Title: Arrdc5, Arrestin domain-containing protein 5 in Mus musculus

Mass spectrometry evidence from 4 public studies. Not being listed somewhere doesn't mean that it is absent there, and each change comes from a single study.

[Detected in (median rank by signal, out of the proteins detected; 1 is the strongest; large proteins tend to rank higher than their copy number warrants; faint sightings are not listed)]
- sperm: no. 1100 of 3800 (2 studies, 1100 to 1200)
- testis: no. 4700 of 8400 (1 study)

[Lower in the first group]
- testes of adult mice; Mov10l1 conditional knockout vs littermate control: quantified only in Control (n=5)